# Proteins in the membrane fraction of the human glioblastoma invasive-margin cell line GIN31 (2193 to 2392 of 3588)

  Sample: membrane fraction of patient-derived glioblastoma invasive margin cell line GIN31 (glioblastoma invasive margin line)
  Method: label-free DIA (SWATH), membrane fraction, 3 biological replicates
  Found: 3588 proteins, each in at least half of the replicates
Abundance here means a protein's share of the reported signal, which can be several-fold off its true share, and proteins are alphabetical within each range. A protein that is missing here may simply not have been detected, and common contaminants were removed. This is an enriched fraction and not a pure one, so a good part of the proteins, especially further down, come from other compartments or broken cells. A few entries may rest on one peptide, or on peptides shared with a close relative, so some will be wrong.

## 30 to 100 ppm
Acetyl-CoA acetyltransferase, cytosolic (ACAT2): known location: cytoplasm and cytosol; Cytoplasmic aconitate hydratase (ACO1): known location: cytoplasm and cytosol; Acyl-coenzyme A thioesterase 1 (ACOT1): known location: cytoplasm and cytosol; Actin-like protein 6A (ACTL6A): known location: nucleus; Activin receptor type-1 (ACVR1): known location: membrane; Adenosine kinase (ADK): known location: nucleus and cytoplasm; Agrin (AGRN): known location: secreted and extracellular space; Axin interactor, dorsalization-associated protein (AIDA).
Aldehyde dehydrogenase family 3 member A2 (ALDH3A2): known location: microsome membrane and endoplasmic reticulum; Methylmalonate-semialdehyde/malonate-semialdehyde dehydrogenase [acylating], mitochondrial (ALDH6A1): known location: mitochondrion; Alpha-1,2-mannosyltransferase ALG9 (ALG9): known location: endoplasmic reticulum; Arylsulfatase A (ARSA): known location: endoplasmic reticulum and lysosome; Phospholipid-transporting ATPase IC (ATP8B1): known location: cell membrane and apical cell membrane; Attractin (ATRN): known location: cell membrane and secreted; Galactosylgalactosylxylosylprotein 3-beta-glucuronosyltransferase 3 (B3GAT3): known location: Golgi; Basal cell adhesion molecule (BCAM): known location: cell membrane.
2-oxoisovalerate dehydrogenase subunit alpha, mitochondrial (BCKDHA): known location: mitochondrion; Bcl-2-like protein 1 (BCL2L1): known location: mitochondrion and cytoplasmic vesicle; C1GALT1-specific chaperone 1 (C1GALT1C1): known location: membrane; Calcium-binding protein 39 (CAB39): known location: cytoplasm; Cyclin-dependent kinase 6 (CDK6): known location: cytoplasm and nucleus; Charged multivesicular body protein 6 (CHMP6): known location: endomembrane system and endosome membrane; Chondroitin sulfate glucuronyltransferase (CHPF2): known location: Golgi; CLIP-associating protein 1 (CLASP1): known location: cytoplasm and cytoskeleton.
Battenin (CLN3): known location: lysosome and late endosome; N-acylneuraminate cytidylyltransferase (CMAS): known location: nucleus; CCHC-type zinc finger nucleic acid binding protein (CNBP): known location: nucleus and cytoplasm; Contactin-associated protein 1 (CNTNAP1): known location: membrane and cell junction; COP9 signalosome complex subunit 2 (COPS2): known location: cytoplasm and nucleus; COP9 signalosome complex subunit 3 (COPS3): known location: cytoplasm and nucleus; Coatomer subunit zeta-1 (COPZ1): known location: cytoplasm and Golgi; Cytochrome c oxidase assembly protein COX20, mitochondrial (COX20): known location: mitochondrion.
Carnitine O-palmitoyltransferase 2, mitochondrial (CPT2): known location: mitochondrion; Cytoplasmic FMR1-interacting protein 2 (CYFIP2): known location: cytoplasm and nucleus; Sterol 26-hydroxylase, mitochondrial (CYP27A1): known location: mitochondrion; Acyl-CoA-binding protein (DBI): known location: endoplasmic reticulum and Golgi; Deoxycytidylate deaminase (DCTD); Dehydrogenase/reductase SDR family member 4 (DHRS4): known location: peroxisome and nucleus; DnaJ homolog subfamily C member 16 (DNAJC16): known location: endoplasmic reticulum; DnaJ homolog subfamily C member 7 (DNAJC7): known location: cytoplasm and nucleus.
Deoxyribonuclease-2-alpha (DNASE2): known location: lysosome; 5-hydroxymethyl-dUMP N-hydrolase (DNPH1): known location: cytoplasm and nucleus; D-aminoacyl-tRNA deacylase 1 (DTD1): known location: nucleus and cytoplasm; Etoposide-induced protein 2.4 homolog (EI24): known location: nucleus and cytoplasm; Eukaryotic translation initiation factor 3 subunit J (EIF3J): known location: cytoplasm; Eukaryotic translation initiation factor 4 gamma 3 (EIF4G3); ER membrane protein complex subunit 4 (EMC4): known location: endoplasmic reticulum; Gamma-enolase (ENO2): known location: cytoplasm and cell membrane.
Erbin (ERBIN): known location: cell junction and hemidesmosome; Electron transfer flavoprotein-ubiquinone oxidoreductase, mitochondrial (ETFDH): known location: mitochondrion; Exocyst complex component 1 (EXOC1): known location: midbody and midbody ring; Oxaloacetate tautomerase FAHD1, mitochondrial (FAHD1): known location: mitochondrion and cytoplasm; Protein FAM234A (FAM234A): known location: membrane; FERM, ARHGEF and pleckstrin domain-containing protein 1 (FARP1): known location: cell membrane and synapse; Adrenodoxin, mitochondrial (FDX1): known location: mitochondrion; Fibroblast growth factor 2 (FGF2): known location: secreted and nucleus.
Fibroblast growth factor receptor 1 (FGFR1): known location: cell membrane and nucleus; Protein FMC1 homolog (FMC1): known location: mitochondrion; Formin-like protein 1 (FMNL1): known location: cytoplasm and cell membrane; Alpha-(1,6)-fucosyltransferase (FUT8): known location: Golgi; Guided entry of tail-anchored proteins factor 1 (GET1): known location: endoplasmic reticulum; Glutamine--fructose-6-phosphate aminotransferase [isomerizing] 2 (GFPT2); Glyoxalase domain-containing protein 4 (GLOD4): known location: mitochondrion; Guanine nucleotide-binding protein G(I)/G(S)/G(O) subunit gamma-5B (GNG5B/GNG5): known location: cell membrane.
Dihydroxyacetone phosphate acyltransferase (GNPAT): known location: peroxisome; GRAM domain-containing protein 2B (GRAMD2B); Progranulin (GRN): known location: secreted and lysosome; 2-hydroxyacyl-CoA lyase 1 (HACL1): known location: peroxisome; Haloacid dehalogenase-like hydrolase domain-containing 5 (HDHD5); Heterogeneous nuclear ribonucleoprotein F (HNRNPF): known location: nucleus and nucleoplasm; Heterogeneous nuclear ribonucleoprotein U-like protein 2 (HNRNPUL2): known location: nucleus; Inactive hydroxysteroid dehydrogenase-like protein 1 (HSDL1): known location: mitochondrion.
Hsp70-binding protein 1 (HSPBP1); Protein HTATIP2 (HTATIP2): known location: cytoplasm; Hyccin (HYCC1): known location: cytoplasm and cytosol; Importin-9 (IPO9): known location: cytoplasm and nucleus; Isochorismatase domain-containing protein 2 (ISOC2): known location: cytoplasm and nucleus; Integrin alpha-2 (ITGA2): known location: membrane; Integrin alpha-6 (ITGA6): known location: cell membrane; Inosine triphosphate pyrophosphatase (ITPA): known location: cytoplasm.
Protein JTB (JTB): known location: membrane and mitochondrion; Kinesin-like protein KIF23 (KIF23): known location: nucleus and cytoplasm; Kinesin-like protein KIF2C (KIF2C): known location: cytoplasm and cytoskeleton; Endoribonuclease LACTB2 (LACTB2): known location: mitochondrion; Laminin subunit gamma-1 (LAMC1): known location: secreted and extracellular space; Leucine-rich repeat-containing protein 40 (LRRC40); Protein LSM14 homolog A (LSM14A): known location: cytoplasm and p-body; E3 ubiquitin-protein ligase listerin (LTN1): known location: cytoplasm and cytosol.
Acyl-protein thioesterase 1 (LYPLA1): known location: cytoplasm and cell membrane; Macoilin (MACO1): known location: nucleus and cell projection; Core histone macro-H2A.1 (MACROH2A1): known location: nucleus and chromosome; DNA replication licensing factor MCM5 (MCM5): known location: nucleus and chromosome; Enoyl-[acyl-carrier-protein] reductase, mitochondrial (MECR): known location: mitochondrion and cytoplasm; Protein-L-histidine N-pros-methyltransferase (METTL9): known location: endoplasmic reticulum and mitochondrion; Multiple inositol polyphosphate phosphatase 1 (MINPP1): known location: endoplasmic reticulum and secreted; Ras-related protein M-Ras (MRAS): known location: cell membrane.
Large ribosomal subunit protein uL29m (MRPL47): known location: mitochondrion; Large ribosomal subunit protein mL48 (MRPL48): known location: mitochondrion; Large ribosomal subunit protein mL49 (MRPL49): known location: mitochondrion; Large ribosomal subunit protein mL66 (MRPS18A): known location: mitochondrion; Small ribosomal subunit protein mS40 (MRPS18B): known location: mitochondrion; Small ribosomal subunit protein mS33 (MRPS33): known location: mitochondrion; Small ribosomal subunit protein mS35 (MRPS35): known location: mitochondrion; Small ribosomal subunit protein bS6m (MRPS6): known location: mitochondrion.
Small ribosomal subunit protein uS9m (MRPS9): known location: mitochondrion; Myb-binding protein 1A (MYBBP1A): known location: cytoplasm and nucleus; Asparaginyl-tRNA synthetase (NARS2): known location: mitochondrion; SH2/SH3 adapter protein NCK1 (NCK1): known location: cytoplasm and endoplasmic reticulum; NEDD4 family-interacting protein 1 (NDFIP1): known location: endosome membrane and Golgi; 60S ribosome subunit biogenesis protein NIP7 homolog (NIP7): known location: nucleus and nucleolus; Magnesium transporter NIPA1 (NIPA1): known location: cell membrane and early endosome; Protein NipSnap homolog 1 (NIPSNAP1): known location: mitochondrion.
Nuclear ubiquitous casein and cyclin-dependent kinase substrate 1 (NUCKS1): known location: nucleus and chromosome; Nuclear mitotic apparatus protein 1 (NUMA1): known location: nucleus and nucleoplasm; Nuclear pore complex protein Nup214 (NUP214): known location: nucleus and nuclear pore complex; Nucleoporin p54 (NUP54): known location: nucleus and nuclear pore complex; Nuclear pore glycoprotein p62 (NUP62): known location: nucleus and nuclear pore complex; Nuclear pore complex protein Nup93 (NUP93): known location: nucleus and nuclear pore complex; Nuclear pore complex protein Nup98-Nup96 (NUP98): known location: nucleus and nuclear pore complex; Protein odr-4 homolog (ODR4): known location: membrane.
2-oxoglutarate and iron-dependent oxygenase domain-containing protein 3 (OGFOD3): known location: membrane; Protein OS-9 (OS9): known location: endoplasmic reticulum; Osteoclast-stimulating factor 1 (OSTF1): known location: cytoplasm; Osteopetrosis-associated transmembrane protein 1 (OSTM1): known location: lysosome; Ubiquitin thioesterase OTUB1 (OTUB1): known location: cytoplasm; PRKC apoptosis WT1 regulator protein (PAWR): known location: cytoplasm and nucleus; Prenylcysteine oxidase 1-like (PCYOX1L): known location: secreted; Pyruvate dehydrogenase protein X component, mitochondrial (PDHX): known location: mitochondrion.
PDZ and LIM domain protein 1 (PDLIM1): known location: cytoplasm and cytoskeleton; Peroxisomal membrane protein 11B (PEX11B): known location: peroxisome; Peroxisomal membrane protein PEX16 (PEX16): known location: peroxisome; ATP-dependent 6-phosphofructokinase, muscle type (PFKM): known location: cytoplasm; Lysosomal phospholipase A and acyltransferase (PLA2G15): known location: lysosome and secreted; Pyridoxal phosphate homeostasis protein (PLPBP); Phospholipid scramblase 4 (PLSCR4): known location: cell membrane and nucleus; Phosphomannomutase 2 (PMM2): known location: cytoplasm.
Polymerase delta-interacting protein 3 (POLDIP3): known location: nucleus and cytoplasm; Peptidyl-prolyl cis-trans isomerase-like 1 (PPIL1): known location: nucleus; Guanine nucleotide-exchange factor SEC12 (PREB): known location: endoplasmic reticulum and nucleus; Interferon-inducible double-stranded RNA-dependent protein kinase activator A (PRKRA): known location: cytoplasm and perinuclear region; Protein PRRC1 (PRRC1): known location: Golgi and cytoplasm; Protein PRRC2C (PRRC2C): known location: cytoplasm and stress granule; Phosphoserine aminotransferase (PSAT1); Pregnancy-specific beta-1-glycoprotein 4 (PSG4): known location: secreted.
26S proteasome regulatory subunit 10B (PSMC6): known location: cytoplasm and nucleus; Proteasome inhibitor PI31 subunit (PSMF1): known location: cytoplasm and endoplasmic reticulum; Phosphatidylserine synthase 1 (PTDSS1): known location: endoplasmic reticulum; Protein tyrosine phosphatase type IVA 2 (PTP4A2): known location: cell membrane and early endosome; Peptidyl-tRNA hydrolase (PTRH1); Poly(U)-binding-splicing factor PUF60 (PUF60): known location: nucleus; Rab11 family-interacting protein 5 (RAB11FIP5): known location: cytoplasm and recycling endosome membrane; Ras-related protein Rab-5B (RAB5B): known location: cell membrane and early endosome membrane.
E3 ubiquitin-protein ligase RBX1 (RBX1): known location: cytoplasm and nucleus; Man(5)GlcNAc(2)-PP-dolichol translocation protein RFT1 (RFT1): known location: endoplasmic reticulum; Replication protein A 32 kDa subunit (RPA2): known location: nucleus and pml body; Ribonucleoside-diphosphate reductase large subunit (RRM1): known location: cytoplasm; Ribonucleoside-diphosphate reductase subunit M2 (RRM2): known location: cytoplasm and nucleus; Small COPII coat GTPase SAR1B (SAR1B): known location: endoplasmic reticulum and Golgi; Scavenger receptor class B member 1 (SCARB1): known location: cell membrane and membrane; 45 kDa calcium-binding protein (SDF4): known location: Golgi and cytoplasm.
Protein transport protein Sec23B (SEC23B): known location: cytoplasmic vesicle and copii-coated vesicle membrane; SEC23-interacting protein (SEC23IP): known location: cytoplasmic vesicle and copii-coated vesicle membrane; Protein transport protein Sec24A (SEC24A): known location: cytoplasmic vesicle and copii-coated vesicle membrane; Selenoprotein S (SELENOS): known location: endoplasmic reticulum and cytoplasm; Thioredoxin reductase-like selenoprotein T (SELENOT): known location: endoplasmic reticulum; Sphingosine-1-phosphate phosphatase 1 (SGPP1): known location: endoplasmic reticulum and cell membrane; Leucine-rich repeat protein SHOC-2 (SHOC2): known location: cytoplasm and nucleus; Acetyl-coenzyme A transporter 1 (SLC33A1): known location: endoplasmic reticulum.
Solute carrier family 35 member E1 (SLC35E1): known location: membrane; Choline transporter-like protein 1 (SLC44A1): known location: cell membrane and mitochondrion; Sodium bicarbonate cotransporter 3 (SLC4A7): known location: basolateral cell membrane and apical cell membrane; SWI/SNF-related matrix-associated actin-dependent regulator of chromatin subfamily A member 1 (SMARCA1): known location: nucleus and chromosome; Smoothelin (SMTN): known location: cytoplasm and cytoskeleton; Sorting nexin-27 (SNX27): known location: early endosome membrane and cytoplasm; Kinetochore protein Spc25 (SPC25): known location: nucleus and chromosome; Squalene monooxygenase (SQLE): known location: microsome membrane and endoplasmic reticulum.
Signal transducer and activator of transcription 1-alpha/beta (STAT1): known location: cytoplasm and nucleus; Serine/threonine-protein kinase 10 (STK10): known location: cell membrane; Serine/threonine-protein kinase 11-interacting protein (STK11IP): known location: cytoplasm; Syntaxin-10 (STX10): known location: Golgi; Transcription elongation factor A protein 1 (TCEA1): known location: nucleus; Thymidine kinase, cytosolic (TK1): known location: cytoplasm; Protein lifeguard 3 (TMBIM1): known location: membrane and lysosome; Transmembrane protein 104 (TMEM104): known location: membrane.
Transmembrane protein 11, mitochondrial (TMEM11): known location: mitochondrion; Transmembrane protein 41A (TMEM41A): known location: membrane; Tenascin (TNC): known location: secreted and extracellular space; TRIO and F-actin-binding protein (TRIOBP): known location: nucleus and cytoplasm; Cdc42-interacting protein 4 (TRIP10): known location: cytoplasm and cytoskeleton; Twinfilin-1 (TWF1): known location: cytoplasm and cytoskeleton; Thioredoxin domain-containing protein 12 (TXNDC12): known location: endoplasmic reticulum; Ubiquitin recognition factor in ER-associated degradation protein 1 (UFD1): known location: nucleus and cytoplasm.
Protein VAC14 homolog (VAC14): known location: endosome membrane and microsome membrane; Vang-like protein 1 (VANGL1): known location: cell membrane; Vacuolar protein sorting-associated protein 4B (VPS4B): known location: late endosome membrane; Tryptophan--tRNA ligase, cytoplasmic (WARS1): known location: cytoplasm; Zinc finger CCCH domain-containing protein 7A (ZC3H7A): known location: nucleus; Zinc finger FYVE domain-containing protein 21 (ZFYVE21): known location: cell junction and focal adhesion; BUB3-interacting and GLEBS motif-containing protein ZNF207 (ZNF207): known location: nucleus and chromosome; E3 ubiquitin-protein ligase ZNF598 (ZNF598): known location: cytoplasm and cytosol.